## PC 46:3

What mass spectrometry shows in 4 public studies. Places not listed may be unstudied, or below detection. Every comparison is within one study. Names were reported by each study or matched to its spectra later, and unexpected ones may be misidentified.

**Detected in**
BT-549 cells (Homo sapiens); 1 study
22Rv1 cells (Homo sapiens); 1 study
MIA PaCa-2 cells (Homo sapiens); 1 study
foreskin fibroblasts (Homo sapiens); 1 study
foreskin fibroblasts (Homo sapiens with Human betaherpesvirus 5); 1 study
umbilical vein endothelial cells (Homo sapiens); 1 study
ARPE-19 cells (Homo sapiens); 1 study
MRC-5 cells (Homo sapiens); 1 study
foreskin fibroblasts (Human betaherpesvirus 5); 1 study
umbilical vein endothelial cells (Human betaherpesvirus 5); 1 study
ARPE-19 cells (Human betaherpesvirus 5); 1 study
MRC-5 cells (Human betaherpesvirus 5); 1 study
MRC-9 cells (Human betaherpesvirus 5); 1 study

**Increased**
human foreskin fibroblast (HFF) cells grown to confluence and serum-starved; HCMV infection vs mock infection, 48 h post-infection: 1.9-fold (n=3)
human foreskin fibroblast (HFF) cells grown to confluence and serum-starved; HCMV infection vs mock infection, 72 h post-infection: 5-fold (n=3)
human foreskin fibroblast (HFF) cells grown to confluence and serum-starved; HCMV infection vs mock infection, 96 h post-infection: 2.8-fold (n=3)
human foreskin fibroblast (HFF) cells grown to confluence and serum-starved; HCMV infection vs mock infection, 120 h post-infection: 4-fold (n=3)
human foreskin fibroblasts (HFF), confluent and serum-starved; HCMV infection (72 h) vs mock infection: 9.3-fold (n=10)